== Metabolites in leaves of diverse rice (Oryza sativa) accessions grown under normal light ==

Leaves were collected from seedlings of 160 genetically diverse rice accessions, spanning the indica, japonica, aus and other subgroups, grown for about five weeks without supplementary UV-B. The leaves were extracted in aqueous methanol and measured by widely targeted LC-MS/MS, which monitors a predefined library of known compounds. These untreated plants are the baseline for a study of how UV-B stress reshapes the rice leaf metabolome.

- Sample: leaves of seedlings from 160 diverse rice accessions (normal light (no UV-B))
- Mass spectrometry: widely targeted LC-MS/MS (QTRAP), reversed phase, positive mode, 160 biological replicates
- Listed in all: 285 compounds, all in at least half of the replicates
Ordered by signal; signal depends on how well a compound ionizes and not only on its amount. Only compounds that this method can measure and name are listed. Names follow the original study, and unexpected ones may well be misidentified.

{"rank": 1, "molecule": "3-O-Feruloylquinic acid", "found_in": "160/160"}
{"rank": 2, "molecule": "Phenylalanine", "found_in": "160/160"}
{"rank": 3, "molecule": "Adenosine", "found_in": "160/160"}
{"rank": 4, "molecule": "5'-Methylthioadenosine", "found_in": "160/160"}
{"rank": 5, "molecule": "N-Feruloylputrescine", "found_in": "160/160"}
{"rank": 6, "molecule": "Pipecolic acid", "found_in": "160/160"}
{"rank": 7, "molecule": "O-Acetylserine", "found_in": "160/160"}
{"rank": 8, "molecule": "Glutamic acid", "found_in": "160/160"}
{"rank": 9, "molecule": "Malic acid", "found_in": "160/160"}
{"rank": 10, "molecule": "Leucine", "found_in": "160/160"}
{"rank": 11, "molecule": "Valine", "found_in": "160/160"}
{"rank": 12, "molecule": "Xanthurenic acid O-hexoside", "found_in": "160/160"}
{"rank": 13, "molecule": "Proline", "found_in": "160/160"}
{"rank": 14, "molecule": "3,4-Dihydroxybenzaldehyde", "found_in": "160/160"}
{"rank": 15, "molecule": "Tricin 7-O-hexoside", "found_in": "160/160"}
{"rank": 16, "molecule": "Choline", "found_in": "160/160"}
{"rank": 17, "molecule": "Lysine", "found_in": "160/160"}
{"rank": 18, "molecule": "Kynurenic acid", "found_in": "160/160"}
{"rank": 19, "molecule": "Isoorientin", "found_in": "160/160"}
{"rank": 20, "molecule": "Tryptophan", "found_in": "160/160"}
{"rank": 21, "molecule": "2-Aminoisobutyric acid", "found_in": "160/160"}
{"rank": 22, "molecule": "alpha-Terpineol", "found_in": "160/160"}
{"rank": 23, "molecule": "Isoleucine", "found_in": "160/160"}
{"rank": 24, "molecule": "Adenosine 3'-monophosphate", "found_in": "160/160"}
{"rank": 25, "molecule": "LPC 18:2", "found_in": "160/160"}
{"rank": 26, "molecule": "Methionine sulfone", "found_in": "160/160"}
{"rank": 27, "molecule": "Serine", "found_in": "160/160"}
{"rank": 28, "molecule": "C-hexosyl-luteolin O-p-coumaroylhexoside", "found_in": "160/160"}
{"rank": 29, "molecule": "Cryptochlorogenic acid", "found_in": "160/160"}
{"rank": 30, "molecule": "N-Feruloylagmatine", "found_in": "160/160"}
{"rank": 31, "molecule": "Tricin", "found_in": "160/160"}
{"rank": 32, "molecule": "Alanine", "found_in": "160/160"}
{"rank": 33, "molecule": "Niacinamide", "found_in": "160/160"}
{"rank": 34, "molecule": "Pantothenic acid", "found_in": "160/160"}
{"rank": 35, "molecule": "C-hexosyl-chrysoeriol O-feruloylhexoside", "found_in": "160/160"}
{"rank": 36, "molecule": "N-p-Coumaroylputrescine", "found_in": "160/160"}
{"rank": 37, "molecule": "Xanthurenic acid", "found_in": "160/160"}
{"rank": 38, "molecule": "Gluconic acid", "found_in": "160/160"}
{"rank": 39, "molecule": "Isovitexin", "found_in": "160/160"}
{"rank": 40, "molecule": "Oryzalexin D or Oryzalexin E or Oryzalexin S", "found_in": "160/160"}
{"rank": 41, "molecule": "4-O-p-Coumaroylquinic acid", "found_in": "160/160"}
{"rank": 42, "molecule": "Trehalose", "found_in": "160/160"}
{"rank": 43, "molecule": "Threonine", "found_in": "160/160"}
{"rank": 44, "molecule": "C-hexosyl-luteolin O-feruloylhexoside", "found_in": "160/160"}
{"rank": 45, "molecule": "Guanosine", "found_in": "160/160"}
{"rank": 46, "molecule": "Selgin 5-O-hexoside", "found_in": "160/160"}
{"rank": 47, "molecule": "NAD+", "found_in": "160/160"}
{"rank": 48, "molecule": "N-Sinapoylputrescine", "found_in": "160/160"}
{"rank": 49, "molecule": "Kaempferol 3-O-glucoside-2'-O-rhamnoside", "found_in": "160/160"}
{"rank": 50, "molecule": "Histidine", "found_in": "160/160"}
{"rank": 51, "molecule": "Aspartic acid", "found_in": "160/160"}
{"rank": 52, "molecule": "Tyrosine", "found_in": "160/160"}
{"rank": 53, "molecule": "Tricin O-glucuronide-O-rhamnoside", "found_in": "160/160"}
{"rank": 54, "molecule": "LPC 18:1", "found_in": "160/160"}
{"rank": 55, "molecule": "Trigonelline", "found_in": "160/160"}
{"rank": 56, "molecule": "Apigenin 5-O-glucoside", "found_in": "160/160"}
{"rank": 57, "molecule": "Shikimic acid", "found_in": "160/160"}
{"rank": 58, "molecule": "C-hexosyl-apigenin O-feruloylhexoside", "found_in": "160/160"}
{"rank": 59, "molecule": "Itaconic acid", "found_in": "160/160"}
{"rank": 60, "molecule": "Syringin", "found_in": "160/160"}
{"rank": 61, "molecule": "trans-Zeatin N-glucoside", "found_in": "160/160"}
{"rank": 62, "molecule": "cis-Aconitic acid", "found_in": "160/160"}
{"rank": 63, "molecule": "Tryptamine", "found_in": "160/160"}
{"rank": 64, "molecule": "4-O-Feruloylquinic acid", "found_in": "156/160"}
{"rank": 65, "molecule": "Chlorogenic acid", "found_in": "160/160"}
{"rank": 66, "molecule": "Riboflavin", "found_in": "160/160"}
{"rank": 67, "molecule": "Tricin 5-O-hexosyl-O-hexoside", "found_in": "160/160"}
{"rank": 68, "molecule": "Sinapoyl malate", "found_in": "160/160"}
{"rank": 69, "molecule": "Asparagine", "found_in": "160/160"}
{"rank": 70, "molecule": "Tuberonic acid hexoside", "found_in": "160/160"}
{"rank": 71, "molecule": "Quinic acid", "found_in": "160/160"}
{"rank": 72, "molecule": "N-Benzoyl tryptamine", "found_in": "160/160"}
{"rank": 73, "molecule": "Vomifoliol O-hexoside", "found_in": "160/160"}
{"rank": 74, "molecule": "Anethole", "found_in": "160/160"}
{"rank": 75, "molecule": "Indole-3-carboxaldehyde", "found_in": "160/160"}
{"rank": 76, "molecule": "Manglieside E", "found_in": "160/160"}
{"rank": 77, "molecule": "Limocitrin", "found_in": "160/160"}
{"rank": 78, "molecule": "Formononetin", "found_in": "160/160"}
{"rank": 79, "molecule": "C-hexosyl-chrysoeriol O-caffeoylhexoside", "found_in": "160/160"}
{"rank": 80, "molecule": "Sinapoyl O-hexoside", "found_in": "160/160"}
{"rank": 81, "molecule": "Serotonin", "found_in": "160/160"}
{"rank": 82, "molecule": "Methionine", "found_in": "160/160"}
{"rank": 83, "molecule": "Adenine", "found_in": "160/160"}
{"rank": 84, "molecule": "Chrysoeriol 7-O-rutinoside", "found_in": "160/160"}
{"rank": 85, "molecule": "2'-Deoxycytidine 5'-diphosphate", "found_in": "160/160"}
{"rank": 86, "molecule": "Acetylcholine", "found_in": "160/160"}
{"rank": 87, "molecule": "C-pentosyl-apigenin O-feruloylhexoside", "found_in": "160/160"}
{"rank": 88, "molecule": "Quisqualic acid", "found_in": "160/160"}
{"rank": 89, "molecule": "Sebacic acid", "found_in": "160/160"}
{"rank": 90, "molecule": "Cytidine", "found_in": "160/160"}
{"rank": 91, "molecule": "Selgin C-hexoside", "found_in": "160/160"}
{"rank": 92, "molecule": "N-(9H-Purin-6-ylcarbamoyl)threonine", "found_in": "160/160"}
{"rank": 93, "molecule": "Indole-3-carboxylic acid", "found_in": "160/160"}
{"rank": 94, "molecule": "Coniferyl aldehyde", "found_in": "160/160"}
{"rank": 95, "molecule": "LPC 16:0", "found_in": "160/160"}
{"rank": 96, "molecule": "2'-Deoxyadenosine 5'-monophosphate", "found_in": "160/160"}
{"rank": 97, "molecule": "Picramnioside F", "found_in": "160/160"}
{"rank": 98, "molecule": "N-Feruloylspermidine", "found_in": "157/160"}
{"rank": 99, "molecule": "Adenosine O-ribose", "found_in": "160/160"}
{"rank": 100, "molecule": "N-Acetylleucine", "found_in": "160/160"}
{"rank": 101, "molecule": "Succinyladenosine", "found_in": "160/160"}
{"rank": 102, "molecule": "N-Coumaroylserotonin", "found_in": "160/160"}
{"rank": 103, "molecule": "Agmatine", "found_in": "160/160"}
{"rank": 104, "molecule": "Caffeic acid", "found_in": "160/160"}
{"rank": 105, "molecule": "Pyridoxine O-glucoside", "found_in": "160/160"}
{"rank": 106, "molecule": "Nicotianamine", "found_in": "160/160"}
{"rank": 107, "molecule": "Arginine", "found_in": "160/160"}
{"rank": 108, "molecule": "Norepinephrine N-hexoside", "found_in": "160/160"}
{"rank": 109, "molecule": "Saccharopine", "found_in": "160/160"}
{"rank": 110, "molecule": "2'-Deoxyadenosine", "found_in": "160/160"}
{"rank": 111, "molecule": "Apigenin 7-O-glucoside", "found_in": "160/160"}
{"rank": 112, "molecule": "LPC 18:3", "found_in": "160/160"}
{"rank": 113, "molecule": "4-Coumaric acid", "found_in": "160/160"}
{"rank": 114, "molecule": "1-Methyladenosine", "found_in": "160/160"}
{"rank": 115, "molecule": "3,4-Dihydroxybenzoic acid", "found_in": "160/160"}
{"rank": 116, "molecule": "3,4-Dimethoxycinnamic acid", "found_in": "160/160"}
{"rank": 117, "molecule": "9-HODE", "found_in": "160/160"}
{"rank": 118, "molecule": "Tyramine", "found_in": "160/160"}
{"rank": 119, "molecule": "N6-Threonylcarbamoyladenosine", "found_in": "160/160"}
{"rank": 120, "molecule": "Momilactone A", "found_in": "160/160"}
{"rank": 121, "molecule": "Tricin O-sinapoylpentoside", "found_in": "160/160"}
{"rank": 122, "molecule": "Tricin O-hexosyl-O-hexoside", "found_in": "160/160"}
{"rank": 123, "molecule": "Luteolin 7-O-glucoside", "found_in": "160/160"}
{"rank": 124, "molecule": "Linoleic acid", "found_in": "160/160"}
{"rank": 125, "molecule": "Sinapic acid", "found_in": "160/160"}
{"rank": 126, "molecule": "Kaempferol 3-glucoside", "found_in": "160/160"}
{"rank": 127, "molecule": "C-hexosyl-apigenin O-caffeoylhexoside", "found_in": "160/160"}
{"rank": 128, "molecule": "Punicic acid", "found_in": "160/160"}
{"rank": 129, "molecule": "4-Pyridoxic acid", "found_in": "160/160"}
{"rank": 130, "molecule": "Resokaempferol 7-O-hexoside", "found_in": "160/160"}
{"rank": 131, "molecule": "2'-O-Methylguanosine", "found_in": "160/160"}
{"rank": 132, "molecule": "p-Coumaric acid", "found_in": "160/160"}
{"rank": 133, "molecule": "Ixoside", "found_in": "160/160"}
{"rank": 134, "molecule": "GA6", "found_in": "160/160"}
{"rank": 135, "molecule": "2-Phenylglycine", "found_in": "160/160"}
{"rank": 136, "molecule": "Crotonoside", "found_in": "160/160"}
{"rank": 137, "molecule": "Polypodine B", "found_in": "160/160"}
{"rank": 138, "molecule": "N-Feruloylserotonin", "found_in": "160/160"}
{"rank": 139, "molecule": "Pinoresinol", "found_in": "160/160"}
{"rank": 140, "molecule": "Abscisic acid", "found_in": "160/160"}
{"rank": 141, "molecule": "Quercetin 5-O-hexoside", "found_in": "160/160"}
{"rank": 142, "molecule": "5-Aminopentanoic acid", "found_in": "160/160"}
{"rank": 143, "molecule": "Roseoside", "found_in": "160/160"}
{"rank": 144, "molecule": "Nicotinic acid", "found_in": "160/160"}
{"rank": 145, "molecule": "N2,N2-Dimethylguanosine", "found_in": "160/160"}
{"rank": 146, "molecule": "Hesperetin 5-O-glucoside", "found_in": "160/160"}
{"rank": 147, "molecule": "trans-Carveol", "found_in": "160/160"}
{"rank": 148, "molecule": "Thymine", "found_in": "160/160"}
{"rank": 149, "molecule": "Cholesterol", "found_in": "160/160"}
{"rank": 150, "molecule": "Coniferin", "found_in": "160/160"}
{"rank": 151, "molecule": "Lupulin A", "found_in": "160/160"}
{"rank": 152, "molecule": "Ferulic acid O-hexoside", "found_in": "160/160"}
{"rank": 153, "molecule": "N-Sinapoylcadaverine", "found_in": "160/160"}
{"rank": 154, "molecule": "LPC 10:0", "found_in": "160/160"}
{"rank": 155, "molecule": "IAA-Asp-N-Glc", "found_in": "160/160"}
{"rank": 156, "molecule": "Cinnamoyl choline", "found_in": "160/160"}
{"rank": 157, "molecule": "Chrysoeriol", "found_in": "160/160"}
{"rank": 158, "molecule": "Glycerophosphocholine", "found_in": "160/160"}
{"rank": 159, "molecule": "Tricetin O-hexoside", "found_in": "160/160"}
{"rank": 160, "molecule": "N-Benzoyl serotonin", "found_in": "160/160"}
{"rank": 161, "molecule": "Xanthine", "found_in": "160/160"}
{"rank": 162, "molecule": "N-Benzoyl tyramine", "found_in": "160/160"}
{"rank": 163, "molecule": "N1,N10-Diferuloylspermidine", "found_in": "160/160"}
{"rank": 164, "molecule": "GA34", "found_in": "160/160"}
{"rank": 165, "molecule": "14,15-Dehydrocrepenynic acid", "found_in": "160/160"}
{"rank": 166, "molecule": "Cellotriose", "found_in": "160/160"}
{"rank": 167, "molecule": "Esculin", "found_in": "160/160"}
{"rank": 168, "molecule": "Ferulic acid", "found_in": "160/160"}
{"rank": 169, "molecule": "N-Cinnamoyltyramine", "found_in": "160/160"}
{"rank": 170, "molecule": "N-Cinnamoylserotonin", "found_in": "160/160"}
{"rank": 171, "molecule": "Uridine", "found_in": "160/160"}
{"rank": 172, "molecule": "Kinetin", "found_in": "160/160"}
{"rank": 173, "molecule": "N-Caffeoyl choline", "found_in": "160/160"}
{"rank": 174, "molecule": "N-p-Coumaroylspermidine", "found_in": "160/160"}
{"rank": 175, "molecule": "Caffeic acid glucoside", "found_in": "160/160"}
{"rank": 176, "molecule": "N-Cinnamoyltryptamine", "found_in": "160/160"}
{"rank": 177, "molecule": "5-Methylcytidine", "found_in": "160/160"}
{"rank": 178, "molecule": "Indole-3-acetic acid", "found_in": "160/160"}
{"rank": 179, "molecule": "2-Methyladenosine", "found_in": "160/160"}
{"rank": 180, "molecule": "4-Coumaroylcholine", "found_in": "160/160"}
{"rank": 181, "molecule": "Esculetin", "found_in": "160/160"}
{"rank": 182, "molecule": "Tricin 7-O-rutinoside", "found_in": "160/160"}
{"rank": 183, "molecule": "Coumarin", "found_in": "130/160"}
{"rank": 184, "molecule": "Nicotinoylcholine", "found_in": "160/160"}
{"rank": 185, "molecule": "Rhein", "found_in": "159/160"}
{"rank": 186, "molecule": "Naringenin C-hexoside", "found_in": "160/160"}
{"rank": 187, "molecule": "Pyridoxine", "found_in": "160/160"}
{"rank": 188, "molecule": "S-Adenosylhomocysteine", "found_in": "160/160"}
{"rank": 189, "molecule": "Chrysoeriol O-feruloylhexosyl-O-hexoside", "found_in": "160/160"}
{"rank": 190, "molecule": "Jasmonic acid", "found_in": "146/160"}
{"rank": 191, "molecule": "Thiamine", "found_in": "160/160"}
{"rank": 192, "molecule": "N-Caffeoylputrescine", "found_in": "160/160"}
{"rank": 193, "molecule": "Uracil", "found_in": "160/160"}
{"rank": 194, "molecule": "Phosphocreatine", "found_in": "160/160"}
{"rank": 195, "molecule": "Tricin O-hexoside-O-hexoside", "found_in": "160/160"}
{"rank": 196, "molecule": "Sinapoylcholine", "found_in": "160/160"}
{"rank": 197, "molecule": "C-pentosyl-luteolin O-hexoside", "found_in": "160/160"}
{"rank": 198, "molecule": "Diaminopimelic acid", "found_in": "160/160"}
{"rank": 199, "molecule": "JA-Ile", "found_in": "160/160"}
{"rank": 200, "molecule": "N-Feruloylcholine", "found_in": "160/160"}
{"rank": 201, "molecule": "Limocitrin O-hexoside", "found_in": "160/160"}
{"rank": 202, "molecule": "Inosine monophosphate", "found_in": "160/160"}
{"rank": 203, "molecule": "N-Sinapoylagmatine", "found_in": "160/160"}
{"rank": 204, "molecule": "IAA-Asp", "found_in": "160/160"}
{"rank": 205, "molecule": "Caffeoyl shikimic acid", "found_in": "160/160"}
{"rank": 206, "molecule": "N-Coumaroylcholine", "found_in": "160/160"}
{"rank": 207, "molecule": "Toringin", "found_in": "160/160"}
{"rank": 208, "molecule": "2'-O-Methyladenosine", "found_in": "160/160"}
{"rank": 209, "molecule": "GA12", "found_in": "160/160"}
{"rank": 210, "molecule": "Syringetin 3-O-glucoside", "found_in": "160/160"}
{"rank": 211, "molecule": "Casticin", "found_in": "160/160"}
{"rank": 212, "molecule": "Melatonin", "found_in": "160/160"}
{"rank": 213, "molecule": "Sorbitol", "found_in": "160/160"}
{"rank": 214, "molecule": "Riboflavin 5'-phosphate", "found_in": "160/160"}
{"rank": 215, "molecule": "Kolavic acid", "found_in": "160/160"}
{"rank": 216, "molecule": "Apigenin 7-O-rutinoside", "found_in": "160/160"}
{"rank": 217, "molecule": "Sinapaldehyde glucoside", "found_in": "153/160"}
{"rank": 218, "molecule": "Cyanidin 3-O-glucoside", "found_in": "160/160"}
{"rank": 219, "molecule": "N-Feruloyltyramine", "found_in": "160/160"}
{"rank": 220, "molecule": "C-pentosyl-apigenin O-caffeoylhexoside", "found_in": "160/160"}
{"rank": 221, "molecule": "12-Hydroxyjasmonoyl-isoleucine", "found_in": "160/160"}
{"rank": 222, "molecule": "Sinapoyl quinic acid", "found_in": "160/160"}
{"rank": 223, "molecule": "Naringenin 7-O-glucoside", "found_in": "160/160"}
{"rank": 224, "molecule": "GMP", "found_in": "160/160"}
{"rank": 225, "molecule": "2-Methoxybenzoic acid", "found_in": "160/160"}
{"rank": 226, "molecule": "Daphnoretin", "found_in": "160/160"}
{"rank": 227, "molecule": "N-p-Coumaroylagmatine", "found_in": "160/160"}
{"rank": 228, "molecule": "Phytocassane D", "found_in": "160/160"}
{"rank": 229, "molecule": "Polygodial", "found_in": "160/160"}
{"rank": 230, "molecule": "CDP", "found_in": "160/160"}
{"rank": 231, "molecule": "Scopoletin", "found_in": "160/160"}
{"rank": 232, "molecule": "Tricin O-sinapoylhexoside", "found_in": "160/160"}
{"rank": 233, "molecule": "Selgin O-malonylhexoside", "found_in": "160/160"}
{"rank": 234, "molecule": "GA19", "found_in": "160/160"}
{"rank": 235, "molecule": "Quercetin O-malonylhexoside", "found_in": "160/160"}
{"rank": 236, "molecule": "LPC 16:1", "found_in": "160/160"}
{"rank": 237, "molecule": "N-Caffeoylagmatine", "found_in": "160/160"}
{"rank": 238, "molecule": "C-hexosyl-tricetin O-pentoside", "found_in": "160/160"}
{"rank": 239, "molecule": "N-Coumaroyltyramine", "found_in": "160/160"}
{"rank": 240, "molecule": "N-Feruloyltryptamine", "found_in": "160/160"}
{"rank": 241, "molecule": "Phytocassane E", "found_in": "160/160"}
{"rank": 242, "molecule": "Apigenin", "found_in": "160/160"}
{"rank": 243, "molecule": "Agmatine sulfate", "found_in": "160/160"}
{"rank": 244, "molecule": "Tricetin O-malonylhexoside", "found_in": "160/160"}
{"rank": 245, "molecule": "Oryzalexin A or Oryzalexin B", "found_in": "160/160"}
{"rank": 246, "molecule": "Methyl nicotinate", "found_in": "160/160"}
{"rank": 247, "molecule": "GA53", "found_in": "160/160"}
{"rank": 248, "molecule": "Indole", "found_in": "160/160"}
{"rank": 249, "molecule": "Smiglaside C", "found_in": "160/160"}
{"rank": 250, "molecule": "N-Coumaroyltryptamine", "found_in": "160/160"}
{"rank": 251, "molecule": "5-Aminosalicylic acid", "found_in": "160/160"}
{"rank": 252, "molecule": "N1,N10-Di-p-coumaroylspermidine", "found_in": "160/160"}
{"rank": 253, "molecule": "Inosine", "found_in": "160/160"}
{"rank": 254, "molecule": "3-Aminosalicylic acid", "found_in": "160/160"}
{"rank": 255, "molecule": "p-Coumaroyl-2-hydroxyputrescine", "found_in": "160/160"}
{"rank": 256, "molecule": "Smiglaside A", "found_in": "160/160"}
{"rank": 257, "molecule": "Peonidin O-hexoside", "found_in": "160/160"}
{"rank": 258, "molecule": "Hinokinin", "found_in": "160/160"}
{"rank": 259, "molecule": "JA-Val", "found_in": "160/160"}
{"rank": 260, "molecule": "N-Caffeoylspermidine", "found_in": "160/160"}
{"rank": 261, "molecule": "Sakuranetin", "found_in": "160/160"}
{"rank": 262, "molecule": "N-Caffeoyltyramine", "found_in": "160/160"}
{"rank": 263, "molecule": "Naringenin", "found_in": "160/160"}
{"rank": 264, "molecule": "N-Caffeoyl tryptamine", "found_in": "160/160"}
{"rank": 265, "molecule": "IAA-Phe", "found_in": "160/160"}
{"rank": 266, "molecule": "Velutin", "found_in": "160/160"}
{"rank": 267, "molecule": "Conidendrin", "found_in": "160/160"}
{"rank": 268, "molecule": "Corchorifatty acid B", "found_in": "160/160"}
{"rank": 269, "molecule": "trans-Zeatin riboside", "found_in": "160/160"}
{"rank": 270, "molecule": "N-Caffeoyl serotonin", "found_in": "160/160"}
{"rank": 271, "molecule": "Ethyl 3,4-dihydroxybenzoate", "found_in": "160/160"}
{"rank": 272, "molecule": "Kinetin riboside", "found_in": "160/160"}
{"rank": 273, "molecule": "cGMP", "found_in": "160/160"}
{"rank": 274, "molecule": "Sinapic acid O-glucoside", "found_in": "160/160"}
{"rank": 275, "molecule": "JA-Trp", "found_in": "160/160"}
{"rank": 276, "molecule": "MG 16:0", "found_in": "160/160"}
{"rank": 277, "molecule": "1-Methylguanosine", "found_in": "160/160"}
{"rank": 278, "molecule": "N-(3-Indolylacetyl)alanine", "found_in": "160/160"}
{"rank": 279, "molecule": "IAA-Trp", "found_in": "160/160"}
{"rank": 280, "molecule": "LPC 16:2", "found_in": "160/160"}
{"rank": 281, "molecule": "Luteolin", "found_in": "160/160"}
{"rank": 282, "molecule": "Cyanidin 3-O-arabinopyranoside", "found_in": "160/160"}
{"rank": 283, "molecule": "Cadaverine", "found_in": "160/160"}
{"rank": 284, "molecule": "N2-Methylguanosine", "found_in": "160/160"}
{"rank": 285, "molecule": "2'-O-Methyluridine", "found_in": "160/160"}

Phenylpropanoid conjugates are prominent, including feruloylquinic acid, N-feruloylputrescine and other hydroxycinnamoyl amides. The list also includes glycosides of tricin, a flavone characteristic of grasses, and flavone C-glycosides such as isoorientin. Free amino acids led by phenylalanine are also prominent, but signal in targeted MRM assays depends on how well each compound ionizes, so ranks are only a rough guide to relative amounts across compounds.